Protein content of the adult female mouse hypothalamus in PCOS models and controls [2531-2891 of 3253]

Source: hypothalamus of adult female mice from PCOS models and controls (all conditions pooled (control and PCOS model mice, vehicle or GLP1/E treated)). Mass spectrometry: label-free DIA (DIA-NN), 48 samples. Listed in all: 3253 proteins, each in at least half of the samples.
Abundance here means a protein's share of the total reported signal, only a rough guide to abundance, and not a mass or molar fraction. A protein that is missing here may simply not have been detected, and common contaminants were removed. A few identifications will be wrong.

gene	protein	abundance (ppm)	detected in
Rab3ip	Rab-3A-interacting protein	14	48/48
Fam177a1	Protein FAM177A1	14	48/48
Iqgap1	Ras GTPase-activating-like protein IQGAP1	14	48/48
Sarm1	NAD(+) hydrolase SARM1	14	48/48
Tab1	TGF-beta-activated kinase 1 and MAP3K7-binding protein 1	14	47/48
Gcc2	GRIP and coiled-coil domain-containing protein 2	14	48/48
Ddx19a	ATP-dependent RNA helicase DDX19A	14	48/48
Pmpcb	Mitochondrial-processing peptidase subunit beta	14	48/48
Wdr48	WD repeat-containing protein 48	14	48/48
Ttc9c	Tetratricopeptide repeat protein 9C	14	46/48
Gucy1a1	Guanylate cyclase soluble subunit alpha-1	14	48/48
Nxn	Nucleoredoxin	14	47/48
Crppa	D-ribitol-5-phosphate cytidylyltransferase	14	48/48
Mid1ip1	Mid1-interacting protein 1	14	48/48
Sf3b4	Splicing factor 3B subunit 4	14	47/48
Gab1	GRB2-associated-binding protein 1	14	48/48
Fry	Protein furry homolog	14	48/48
Elmo2	Engulfment and cell motility protein 2	14	48/48
Tle5	TLE family member 5	14	48/48
Diaph1	Protein diaphanous homolog 1	13	48/48
Arsa	Arylsulfatase A	13	46/48
Stmn3	Stathmin-3	13	48/48
Cpt2	Carnitine O-palmitoyltransferase 2, mitochondrial	13	48/48
Atg16l1	Autophagy-related protein 16-1	13	48/48
Jpt1	Jupiter microtubule associated homolog 1	13	48/48
Atcay	Caytaxin	13	48/48
Ccdc85a	Coiled-coil domain-containing protein 85A	13	48/48
Hemk2	Methyltransferase HEMK2	13	46/48
Cbl	E3 ubiquitin-protein ligase CBL	13	48/48
Gys1	Glycogen [starch] synthase, muscle	13	48/48
Smarcc1/Smarcc2	SWI/SNF complex subunit SMARCC1	13	46/48
Hspa12b	Heat shock 70 kDa protein 12B	13	45/48
Gadd45gip1	Large ribosomal subunit protein mL64	13	48/48
Zdbf2	DBF4-type zinc finger-containing protein 2 homolog	13	48/48
Pik3r4	Phosphoinositide 3-kinase regulatory subunit 4	13	48/48
Gopc	Golgi-associated PDZ and coiled-coil motif-containing protein	13	47/48
Kpna1	Importin subunit alpha-5	13	47/48
Tsc2	Tuberin	13	46/48
Trim32	E3 ubiquitin-protein ligase TRIM32	13	48/48
Cadm4	Cell adhesion molecule 4	13	48/48
Vps28	Vacuolar protein sorting-associated protein 28 homolog	13	46/48
Hscb	Iron-sulfur cluster co-chaperone protein HscB	13	47/48
P33monox	Putative monooxygenase p33MONOX	13	48/48
Mindy1	Ubiquitin carboxyl-terminal hydrolase MINDY-1	13	48/48
Opa1	Dynamin-like GTPase OPA1, mitochondrial	13	48/48
Chm	Rab proteins geranylgeranyltransferase component A 1	13	48/48
Atxn2	Ataxin-2	13	48/48
Ngb	Neuroglobin	13	48/48
Ppp4r3a	Serine/threonine-protein phosphatase 4 regulatory subunit 3A	13	48/48
Lamp1	Lysosome-associated membrane glycoprotein 1	13	47/48
Fbxo4	F-box only protein 4	13	48/48
Ankfy1	Rabankyrin-5	13	48/48
Bdh2	Dehydrogenase/reductase SDR family member 6	13	48/48
Naga	Alpha-N-acetylgalactosaminidase	13	44/48
Tspan2	Tetraspanin-2	13	48/48
Dhps	Deoxyhypusine synthase	13	47/48
Ddhd2	Triacylglycerol hydrolase DDHD2	13	48/48
Lrch1	Leucine-rich repeat and calponin homology domain-containing protein 1	13	47/48
Stam2	Signal transducing adapter molecule 2	13	48/48
Ctsa	Lysosomal protective protein	13	48/48
Snrk	SNF-related serine/threonine-protein kinase	13	46/48
Snx7	Sorting nexin-7	13	48/48
Btbd17	BTB/POZ domain-containing protein 17	13	46/48
Hsd17b4	Peroxisomal multifunctional enzyme type 2	13	48/48
Specc1	Cytospin-B	13	47/48
Bcap31	B-cell receptor-associated protein 31	13	47/48
Sphk2	Sphingosine kinase 2	13	48/48
Anks1b	Ankyrin repeat and sterile alpha motif domain-containing protein 1B	13	48/48
Nyap2	Neuronal tyrosine-phosphorylated phosphoinositide-3-kinase adapter 2	12	48/48
Sacm1l	Phosphatidylinositol-3-phosphatase SAC1	12	47/48
Snrpg	Small nuclear ribonucleoprotein G	12	48/48
Mast1	Microtubule-associated serine/threonine-protein kinase 1	12	48/48
Eef1akmt2	EEF1A lysine methyltransferase 2	12	48/48
Hnrnph2	Heterogeneous nuclear ribonucleoprotein H2	12	42/48
Ctnnd1	Catenin delta-1	12	46/48
Celf2	CUGBP Elav-like family member 2	12	48/48
Sccpdh	Saccharopine dehydrogenase-like oxidoreductase	12	46/48
Nup54	Nuclear pore complex protein Nup54	12	47/48
Samd14	Sterile alpha motif domain-containing protein 14	12	47/48
G3bp1	Ras GTPase-activating protein-binding protein 1	12	48/48
Rtf1	RNA polymerase-associated protein RTF1 homolog	12	48/48
Ndufv1	NADH dehydrogenase [ubiquinone] flavoprotein 1, mitochondrial	12	48/48
Selenoo	Protein adenylyltransferase SelO, mitochondrial	12	48/48
Cad	Multifunctional protein CAD	12	47/48
Igbp1	Immunoglobulin-binding protein 1	12	48/48
Klc4	Kinesin light chain 4	12	48/48
Arfgef1	Brefeldin A-inhibited guanine nucleotide-exchange protein 1	12	47/48
Ctsz	Cathepsin Z	12	48/48
Wdr45	WD repeat domain phosphoinositide-interacting protein 4	12	47/48
Chmp5	Charged multivesicular body protein 5	12	42/48
Ndufa6	NADH dehydrogenase [ubiquinone] 1 alpha subcomplex subunit 6	12	46/48
Sec16a	Protein transport protein Sec16A	12	48/48
Niban2	Protein Niban 2	12	48/48
Mrrf	Ribosome-recycling factor, mitochondrial	12	48/48
Ndufaf5	Arginine-hydroxylase NDUFAF5, mitochondrial	12	48/48
Irs2	Insulin receptor substrate 2	12	46/48
Arih2	E3 ubiquitin-protein ligase ARIH2	12	48/48
Nmt2	Glycylpeptide N-tetradecanoyltransferase 2	12	48/48
Tyw5	tRNA wybutosine-synthesizing protein 5	12	46/48
Homer1	Homer protein homolog 1	12	48/48
Nt5c1a	Cytosolic 5'-nucleotidase 1A	12	48/48
Thnsl2	Threonine synthase-like 2	12	48/48
Flot1	Flotillin-1	12	43/48
Ppp1r14a	Protein phosphatase 1 regulatory subunit 14A	12	48/48
Mix23	Protein MIX23	12	48/48
Cog7	Conserved oligomeric Golgi complex subunit 7	12	48/48
Clvs1	Clavesin-1	12	48/48
Adgrl3	Adhesion G protein-coupled receptor L3	12	48/48
Atp2b2	Plasma membrane calcium-transporting ATPase 2	12	47/48
Trappc1	Trafficking protein particle complex subunit 1	12	47/48
Rmdn1	Regulator of microtubule dynamics protein 1	12	48/48
Phka1	Phosphorylase b kinase regulatory subunit alpha, skeletal muscle isoform	12	48/48
Ctnnd2	Catenin delta-2	12	48/48
Herc4	Probable E3 ubiquitin-protein ligase HERC4	12	48/48
Arhgap26	Rho GTPase-activating protein 26	12	48/48
Ctu2	Cytoplasmic tRNA 2-thiolation protein 2	12	48/48
Me3	NADP-dependent malic enzyme, mitochondrial	12	48/48
Gale	UDP-glucose 4-epimerase	12	47/48
Akap5	A-kinase anchor protein 5	12	48/48
Stat3	Signal transducer and activator of transcription 3	12	48/48
Stx16	Syntaxin-16	12	47/48
Pcsk1	Neuroendocrine convertase 1	12	47/48
Cpped1	Serine/threonine-protein phosphatase CPPED1	12	48/48
Mrpl50	Large ribosomal subunit protein mL50	12	47/48
Bloc1s1	Biogenesis of lysosome-related organelles complex 1 subunit 1	11	48/48
Copg2	Coatomer subunit gamma-2	11	48/48
Mtmr6	Phosphatidylinositol-3,5-bisphosphate 3-phosphatase MTMR6	11	46/48
Pkn1	Serine/threonine-protein kinase N1	11	47/48
Klhl22	Kelch-like protein 22	11	48/48
Rps6ka1	Ribosomal protein S6 kinase alpha-1	11	47/48
Ccdc85c	Coiled-coil domain-containing protein 85C	11	46/48
Mapk8	Mitogen-activated protein kinase 8	11	46/48
Vps16	Vacuolar protein sorting-associated protein 16 homolog	11	48/48
Cnot3	CCR4-NOT transcription complex subunit 3	11	48/48
Bsg	Basigin	11	48/48
Aftph	Aftiphilin	11	48/48
Golga3	Golgin subfamily A member 3	11	48/48
Arhgap32	Rho GTPase-activating protein 32	11	47/48
Usp24	Ubiquitin carboxyl-terminal hydrolase 24	11	48/48
Flot2	Flotillin-2	11	48/48
Scyl1	N-terminal kinase-like protein	11	48/48
Cnot1	CCR4-NOT transcription complex subunit 1	11	48/48
Fbxo3	F-box only protein 3	11	48/48
Flnb	Filamin-B	11	48/48
Kif16b	Kinesin-like protein KIF16B	11	47/48
Arl8a/Arl8b	ADP-ribosylation factor-like protein 8A	11	48/48
Coro2a	Coronin-2A	11	48/48
Erlin2	Erlin-2	11	48/48
Tecpr1	Tectonin beta-propeller repeat-containing protein 1	11	48/48
Tubgcp2	Gamma-tubulin complex component 2	11	47/48
Naa30	N-alpha-acetyltransferase 30	11	48/48
Snapin	SNARE-associated protein Snapin	11	46/48
Ap1s1	AP-1 complex subunit sigma-1A	11	48/48
Gpm6b	Neuronal membrane glycoprotein M6-b	11	39/48
Hnrnpul1	Heterogeneous nuclear ribonucleoprotein U-like protein 1	11	48/48
Dnaja3	DnaJ homolog subfamily A member 3, mitochondrial	11	47/48
Ergic1	Endoplasmic reticulum-Golgi intermediate compartment protein 1	11	47/48
Hmgn5	High mobility group nucleosome-binding domain-containing protein 5	11	48/48
Pdlim4	PDZ and LIM domain protein 4	11	47/48
Timm9	Mitochondrial import inner membrane translocase subunit Tim9	11	47/48
Lyplal1	Lysophospholipase-like protein 1	11	47/48
Slc6a1	Sodium- and chloride-dependent GABA transporter 1	11	47/48
Ubxn7	UBX domain-containing protein 7	11	47/48
Rmnd5a	E3 ubiquitin-protein ligase RMND5A	11	43/48
Smc1a	Structural maintenance of chromosomes protein 1A	11	37/48
Cdc37l1	Hsp90 co-chaperone Cdc37-like 1	11	48/48
Arhgef12	Rho guanine nucleotide exchange factor 12	11	48/48
Q9CRC3	UPF0235 protein C15orf40 homolog	11	48/48
Tom1l1	TOM1-like protein 1	11	48/48
Pikfyve	1-phosphatidylinositol 3-phosphate 5-kinase	11	42/48
Nefh	Neurofilament heavy polypeptide	11	48/48
Atat1	Alpha-tubulin N-acetyltransferase 1	11	48/48
Snrnp200	U5 small nuclear ribonucleoprotein 200 kDa helicase	11	48/48
Ubac1	Ubiquitin-associated domain-containing protein 1	11	48/48
Ptbp2	Polypyrimidine tract-binding protein 2	11	46/48
Hdac6	Protein deacetylase HDAC6	10	48/48
Shc3	SHC-transforming protein 3	10	47/48
Clasp1	CLIP-associating protein 1	10	48/48
Stim1	Stromal interaction molecule 1	10	48/48
Cd81	CD81 antigen	10	45/48
Arhgef9	Rho guanine nucleotide exchange factor 9	10	48/48
Ttc39c	Tetratricopeptide repeat protein 39C	10	48/48
Ciao2b	Cytosolic iron-sulfur assembly component 2B	10	47/48
Elmo1	Engulfment and cell motility protein 1	10	48/48
Numb	Protein numb homolog	10	45/48
Luzp1	Leucine zipper protein 1	10	47/48
Dus3l	tRNA-dihydrouridine(47) synthase [NAD(P)(+)]-like	10	48/48
Spon1	Spondin-1	10	48/48
Faim	Fas apoptotic inhibitory molecule 1	10	47/48
Acaa1b/Acaa1a	3-ketoacyl-CoA thiolase B, peroxisomal	10	47/48
Nek9	Serine/threonine-protein kinase Nek9	10	48/48
Glmn	Glomulin	10	48/48
Bcr	Breakpoint cluster region protein	10	47/48
Cptp	Ceramide-1-phosphate transfer protein	10	44/48
Mical1	[F-actin]-monooxygenase MICAL1	10	48/48
Nefl	Neurofilament light polypeptide	9.9	48/48
Pla2g7	Platelet-activating factor acetylhydrolase	9.9	48/48
Rasgrp2	RAS guanyl-releasing protein 2	9.9	47/48
Fchsd2	F-BAR and double SH3 domains protein 2	9.9	48/48
Rab28	Ras-related protein Rab-28	9.9	47/48
Srprb	Signal recognition particle receptor subunit beta	9.9	48/48
Prpf4	U4/U6 small nuclear ribonucleoprotein Prp4	9.9	47/48
Tgm2	Protein-glutamine gamma-glutamyltransferase 2	9.8	48/48
Plcd1	1-phosphatidylinositol 4,5-bisphosphate phosphodiesterase delta-1	9.8	48/48
Eftud2	116 kDa U5 small nuclear ribonucleoprotein component	9.8	48/48
Pik3r2/Pik3r1	Phosphatidylinositol 3-kinase regulatory subunit beta	9.8	45/48
Drg1	Developmentally-regulated GTP-binding protein 1	9.7	48/48
Coq7	NADPH-dependent 3-demethoxyubiquinone 3-hydroxylase, mitochondrial	9.7	48/48
Prkacb	cAMP-dependent protein kinase catalytic subunit beta	9.7	48/48
Tmpo	Lamina-associated polypeptide 2, isoforms beta/delta/epsilon/gamma	9.7	48/48
Eef1akmt1	EEF1A lysine methyltransferase 1	9.6	48/48
Abhd11	sn-1-specific diacylglycerol lipase ABHD11	9.6	46/48
Crtc1	CREB-regulated transcription coactivator 1	9.6	41/48
Ryr2	Ryanodine receptor 2	9.6	48/48
Yars2	Tyrosine--tRNA ligase, mitochondrial	9.5	47/48
Ik	Protein Red	9.5	45/48
Itih4	Inter alpha-trypsin inhibitor, heavy chain 4	9.5	41/48
Dazap1	DAZ-associated protein 1	9.5	47/48
Acsf3	Malonate--CoA ligase ACSF3, mitochondrial	9.4	48/48
Aida	Axin interactor, dorsalization-associated protein	9.4	48/48
Pik3r1	Phosphatidylinositol 3-kinase regulatory subunit alpha	9.4	48/48
Dzip3	E3 ubiquitin-protein ligase DZIP3	9.4	46/48
Tns3	Tensin-3	9.4	44/48
Cox7a2	Cytochrome c oxidase subunit 7A2, mitochondrial	9.4	48/48
Hdac5	Histone deacetylase 5	9.4	48/48
Rbm14	RNA-binding protein 14	9.3	48/48
Prkra	Interferon-inducible double-stranded RNA-dependent protein kinase activator A	9.3	46/48
Pdcd2	Programmed cell death protein 2	9.3	44/48
Ndufb4	NADH dehydrogenase [ubiquinone] 1 beta subcomplex subunit 4	9.3	44/48
Ccdc136	Coiled-coil domain-containing protein 136	9.3	48/48
Sparc	SPARC	9.3	44/48
Sardh	Sarcosine dehydrogenase, mitochondrial	9.2	48/48
Ca8	Carbonic anhydrase-related protein	9.2	43/48
Zc3h15	Zinc finger CCCH domain-containing protein 15	9.2	48/48
Rnf40	E3 ubiquitin-protein ligase BRE1B	9.2	43/48
Kcmf1	E3 ubiquitin-protein ligase KCMF1	9.2	34/48
Dpp10	Inactive dipeptidyl peptidase 10	9.2	48/48
Ppp6c	Serine/threonine-protein phosphatase 6 catalytic subunit	9.1	47/48
Snrpc	U1 small nuclear ribonucleoprotein C	9.1	45/48
Trappc11	Trafficking protein particle complex subunit 11	9.1	47/48
Pcna	Proliferating cell nuclear antigen	9.1	45/48
Chn1	N-chimaerin	9	47/48
Apoa2	Apolipoprotein A-II	9	45/48
Gpsm2	G-protein-signaling modulator 2	9	47/48
Wdr11	WD repeat-containing protein 11	9	48/48
Cntn2	Contactin-2	9	48/48
Znf385a	Zinc finger protein 385A	8.9	32/48
Cdc5l	Cell division cycle 5-like protein	8.9	48/48
Slc2a1	Solute carrier family 2, facilitated glucose transporter member 1	8.9	41/48
Bicd2	Protein bicaudal D homolog 2	8.9	48/48
Uap1	UDP-N-acetylhexosamine pyrophosphorylase	8.9	46/48
Numa1	Nuclear mitotic apparatus protein 1	8.8	48/48
Nasp	Nuclear autoantigenic sperm protein	8.8	48/48
Clpx	ATP-dependent clpX-like chaperone, mitochondrial	8.7	46/48
Mrpl45	Large ribosomal subunit protein mL45	8.7	48/48
Map3k7	Mitogen-activated protein kinase kinase kinase 7	8.7	48/48
Prrc1	Protein PRRC1	8.7	44/48
Rap2a	Ras-related protein Rap-2a	8.7	46/48
Iws1	Protein IWS1 homolog	8.7	46/48
Hars2	Histidine--tRNA ligase, mitochondrial	8.7	45/48
Kpna6	Importin subunit alpha-7	8.7	48/48
Sestd1	SEC14 domain and spectrin repeat-containing protein 1	8.7	47/48
Nup98	Nuclear pore complex protein Nup98-Nup96	8.6	40/48
Akap10	A-kinase anchor protein 10, mitochondrial	8.6	48/48
Eif2a	Eukaryotic translation initiation factor 2A	8.6	48/48
Ralgapa1	Ral GTPase-activating protein subunit alpha-1	8.6	48/48
Tbk1	Serine/threonine-protein kinase TBK1	8.6	46/48
Slc2a13	Proton myo-inositol cotransporter	8.5	48/48
Arfgap3	ADP-ribosylation factor GTPase-activating protein 3	8.5	48/48
Spred1	Sprouty-related, EVH1 domain-containing protein 1	8.5	46/48
Lpp	Lipoma-preferred partner homolog	8.5	48/48
Snw1	SNW domain-containing protein 1	8.5	47/48
Maea	E3 ubiquitin-protein transferase MAEA	8.5	48/48
Vps33a	Vacuolar protein sorting-associated protein 33A	8.4	47/48
Serpinf2	Alpha-2-antiplasmin	8.4	46/48
Mlf2	Myeloid leukemia factor 2	8.4	48/48
Vwa5b1	von Willebrand factor A domain-containing protein 5B1	8.4	47/48
Emc8	ER membrane protein complex subunit 8	8.4	48/48
Plekha1	Pleckstrin homology domain-containing family A member 1	8.4	48/48
Ripor1	Rho family-interacting cell polarization regulator 1	8.3	48/48
Adhfe1	Hydroxyacid-oxoacid transhydrogenase, mitochondrial	8.3	48/48
Wnk3	Serine/threonine-protein kinase WNK3	8.3	48/48
Ythdf1	YTH domain-containing family protein 1	8.3	48/48
Ubqln4	Ubiquilin-4	8.3	46/48
Slc8a1	Sodium/calcium exchanger 1	8.3	45/48
Ppp6r1	Serine/threonine-protein phosphatase 6 regulatory subunit 1	8.2	47/48
Dnajc2	DnaJ homolog subfamily C member 2	8.2	45/48
Naa35	N-alpha-acetyltransferase 35, NatC auxiliary subunit	8.2	42/48
Rhoa	Transforming protein RhoA	8.2	47/48
Chga	Chromogranin-A	8.2	47/48
Pcyox1	Prenylcysteine oxidase 1	8.2	48/48
Nudt16l1	Tudor-interacting repair regulator protein	8.2	45/48
Chd4	Chromodomain-helicase-DNA-binding protein 4	8.2	48/48
Gatad2b	Transcriptional repressor p66-beta	8.1	46/48
Ranbp9	Ran-binding protein 9	8.1	48/48
Brcc3	Lys-63-specific deubiquitinase BRCC36	8.1	47/48
Hmgcs2	Hydroxymethylglutaryl-CoA synthase, mitochondrial	8.1	45/48
Vps37c	Vacuolar protein sorting-associated protein 37C	8.1	47/48
Qrich1	Transcriptional regulator QRICH1	8.1	44/48
Wars2	Tryptophan--tRNA ligase, mitochondrial	8.1	46/48
Neo1	Neogenin	8	48/48
Brap	BRCA1-associated protein	8	48/48
Tanc2	Protein TANC2	7.9	45/48
Rps27/Rps27l	Small ribosomal subunit protein eS27	7.9	48/48
Rufy1	RUN and FYVE domain-containing protein 1	7.9	48/48
Fbxo7	F-box only protein 7	7.9	48/48
Gfer	FAD-linked sulfhydryl oxidase ALR	7.9	48/48
Flii	Protein flightless-1 homolog	7.9	48/48
Ighg1	Ig gamma-1 chain C region secreted form	7.8	32/48
Ranbp6	Ran-binding protein 6	7.8	46/48
Rpn1	Dolichyl-diphosphooligosaccharide--protein glycosyltransferase subunit 1	7.8	48/48
Iqcb1	IQ calmodulin-binding motif-containing protein 1	7.7	48/48
Tkfc	Triokinase/FMN cyclase	7.7	48/48
Spryd7	SPRY domain-containing protein 7	7.7	48/48
Ank3	Ankyrin-3	7.7	48/48
Fhip2a	FHF complex subunit HOOK interacting protein 2A	7.7	47/48
Shoc2	Leucine-rich repeat protein SHOC-2	7.7	48/48
Gid8	Glucose-induced degradation protein 8 homolog	7.7	48/48
Mical3	[F-actin]-monooxygenase MICAL3	7.7	46/48
Memo1	Protein MEMO1	7.6	48/48
Gstm2	Glutathione S-transferase Mu 2	7.6	45/48
Anxa1	Annexin A1	7.5	48/48
Ash2l	Set1/Ash2 histone methyltransferase complex subunit ASH2	7.5	45/48
Btf3	Transcription factor BTF3	7.5	44/48
Htra2	Serine protease HTRA2, mitochondrial	7.5	47/48
Ndufs5	NADH dehydrogenase [ubiquinone] iron-sulfur protein 5	7.4	43/48
Spock2	Testican-2	7.4	47/48
Aplp2	Amyloid beta precursor like protein 2	7.4	48/48
Lsm14b	Protein LSM14 homolog B	7.4	47/48
Vps35l	VPS35 endosomal protein-sorting factor-like	7.4	48/48
Arpc1b	Actin-related protein 2/3 complex subunit 1B	7.4	48/48
Ago1	Protein argonaute-1	7.4	48/48
Gabpa	GA-binding protein alpha chain	7.4	44/48
Igsf21	Immunoglobulin superfamily member 21	7.4	46/48
Tfam	Transcription factor A, mitochondrial	7.3	46/48
Zer1	Protein zer-1 homolog	7.3	48/48
Letm1	Mitochondrial proton/calcium exchanger protein	7.3	47/48
Smpd1	Sphingomyelin phosphodiesterase	7.3	45/48
Ipo11	Importin-11	7.3	47/48
Ptprd	Receptor-type tyrosine-protein phosphatase delta	7.3	46/48
Scfd2	Sec1 family domain-containing protein 2	7.3	44/48
Bag4	BAG family molecular chaperone regulator 4	7.3	46/48
Calcoco1	Calcium-binding and coiled-coil domain-containing protein 1	7.3	48/48
Ttpal	Alpha-tocopherol transfer protein-like	7.3	43/48
Trappc4	Trafficking protein particle complex subunit 4	7.2	48/48
Ikbkg	NF-kappa-B essential modulator	7.2	42/48
Phkg2	Phosphorylase b kinase gamma catalytic chain, liver/testis isoform	7.2	47/48
Tbc1d15	TBC1 domain family member 15	7.2	48/48
Prex1	Phosphatidylinositol 3,4,5-trisphosphate-dependent Rac exchanger 1 protein	7.1	47/48
Akap9	A-kinase anchor protein 9	7.1	48/48
Txlna	Alpha-taxilin	7.1	48/48
Pygl	Glycogen phosphorylase, liver form	7.1	45/48
Prpf8	Pre-mRNA-processing-splicing factor 8	7.1	48/48
Tango2	Transport and Golgi organization 2 homolog	7.1	46/48
Rbm25	RNA-binding protein 25	7	47/48
Ssbp1	Single-stranded DNA-binding protein, mitochondrial	7	46/48
Galt	Galactose-1-phosphate uridylyltransferase	7	29/48
Map2k7	Dual specificity mitogen-activated protein kinase kinase 7	7	46/48
Heatr5b	HEAT repeat-containing protein 5B	6.9	48/48
Hook1	Protein Hook homolog 1	6.9	46/48
Sfxn3	Sideroflexin-3	6.9	42/48